Title: Proteome of Saccharomyces cerevisiae strain YSy764 versus wild-type BY4741 in SCG medium

Strain YSy764 and wild-type BY4741 were grown in SCG medium and compared by label-free proteomics of whole cells. The study used SCG to probe respiratory growth of strains whose essential genes were replaced with synonymously recoded versions using fewer alanine codons. The exact construction of YSy764 is not given.

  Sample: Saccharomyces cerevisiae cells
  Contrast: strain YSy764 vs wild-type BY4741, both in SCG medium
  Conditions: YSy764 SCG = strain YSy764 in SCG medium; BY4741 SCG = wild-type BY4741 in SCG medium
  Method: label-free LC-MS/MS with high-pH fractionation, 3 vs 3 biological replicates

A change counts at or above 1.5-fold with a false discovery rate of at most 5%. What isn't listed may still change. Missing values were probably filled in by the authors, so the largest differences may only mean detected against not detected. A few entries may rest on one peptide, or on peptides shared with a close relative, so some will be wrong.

Of 5687 proteins tested, 13 were higher and 32 lower in “YSy764 SCG” than in “BY4741 SCG”.

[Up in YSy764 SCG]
NAB2 (Nuclear polyadenylated RNA-binding protein NAB2): 6.6-fold, 3/3 agree; NAB2_2 (mRNA-binding protein nab2): 6.4-fold, 3/3 agree; PSE1 (Importin subunit beta-3): 2.1-fold, 3/3 agree; RAD6 (Ubiquitin-conjugating enzyme E2 2): 1.9-fold, 3/3 agree; VIN7_9353 (Pse1p): 1.9-fold, 3/3 agree; FUN19 (SWIRM domain-containing protein FUN19): 1.9-fold, 3/3 agree; IMD2 (Inosine-5'-monophosphate dehydrogenase 2): 1.8-fold, 3/3 agree; TOS1 (Probable circularly permuted 1,3-beta-glucanase TOS1): 1.7-fold, 3/3 agree; YDR132C (Uncharacterized protein YDR132C): 1.7-fold, 3/3 agree; DPB2 (DNA polymerase epsilon subunit B): 1.7-fold, 3/3 agree; CIA1 (Cytosolic iron-sulfur protein assembly protein 1): 1.6-fold, 3/3 agree; HRP1 (Nuclear polyadenylated RNA-binding protein 4): 1.6-fold, 3/3 agree; SUR1 (Mannosyl phosphorylinositol ceramide synthase SUR1): 1.5-fold, 3/3 agree.

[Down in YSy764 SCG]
ABZ2 (Aminodeoxychorismate lyase): 6.2-fold, 3/3 agree; SNZ1 (Pyridoxal 5'-phosphate synthase subunit SNZ1): 2.2-fold, 3/3 agree; TY2B-LR2 (Transposon Ty2-LR2 Gag-Pol polyprotein): 2.2-fold, 3/3 agree; CPA2 (Carbamoyl phosphate synthase arginine-specific large chain): 2.1-fold, 3/3 agree; YNL040W (Putative alanyl-tRNA editing protein alaX): 2.1-fold, 3/3 agree; MAG1 (DNA-3-methyladenine glycosylase): 2-fold, 3/3 agree; MDM30 (Mitochondrial distribution and morphology protein 30): 2-fold, 3/3 agree; TY2B-DR1 (Transposon Ty2-DR1 Gag-Pol polyprotein): 2-fold, 3/3 agree; ODC2 (Mitochondrial 2-oxodicarboxylate carrier 2): 2-fold, 3/3 agree; SHE2 (SWI5-dependent HO expression protein 2): 1.9-fold, 3/3 agree; ARG1 (Argininosuccinate synthase): 1.8-fold, 3/3 agree; HOM3 (Aspartokinase): 1.8-fold, 3/3 agree; HIS4 (Histidine biosynthesis trifunctional protein): 1.8-fold, 3/3 agree.
ARG1_2 (Argininosuccinate synthase): 1.8-fold, 3/3 agree; ARG5,6 (Protein ARG5,6, mitochondrial): 1.8-fold, 3/3 agree; AFG3 (Mitochondrial inner membrane m-AAA protease component YTA10): 1.8-fold, 3/3 agree; ARG4 (Argininosuccinate lyase): 1.7-fold, 3/3 agree; YPR172W (Pyridoxamine 5'-phosphate oxidase homolog): 1.7-fold, 3/3 agree; NOP6 (Nucleolar protein 6): 1.7-fold, 3/3 agree; GAA1 (GPI transamidase component GAA1): 1.6-fold, 3/3 agree; URA1 (Dihydroorotate dehydrogenase (fumarate)): 1.6-fold, 3/3 agree; BNA7 (Kynurenine formamidase): 1.6-fold, 3/3 agree; ICL1 (Isocitrate lyase): 1.6-fold, 3/3 agree; MLP1 (Protein MLP1): 1.6-fold, 3/3 agree; VIN7_6714 (Isocitrate lyase): 1.6-fold, 3/3 agree; SOD2 (Superoxide dismutase [Mn], mitochondrial): 1.6-fold, 3/3 agree.
RRP42 (Exosome complex component RRP42): 1.5-fold, 3/3 agree; MLP2 (Protein MLP2): 1.5-fold, 3/3 agree; HIS1 (ATP phosphoribosyltransferase): 1.5-fold, 3/3 agree; LEM3 (Phospholipid-transporting ATPase accessory subunit LEM3): 1.5-fold, 3/3 agree; XDJ1 (DnaJ protein homolog XDJ1): 1.5-fold, 3/3 agree; SLM5 (Asparagine--tRNA ligase, mitochondrial): 1.5-fold, 3/3 agree.

NAB2 and PSE1, both encoded by essential genes, are again the most increased proteins. Many amino acid biosynthesis enzymes are lower in YSy764, including ARG1, ARG4, ARG5,6, CPA2, HIS4 and HOM3, along with ABZ2 in folate precursor synthesis. The cause of this decrease is not determined.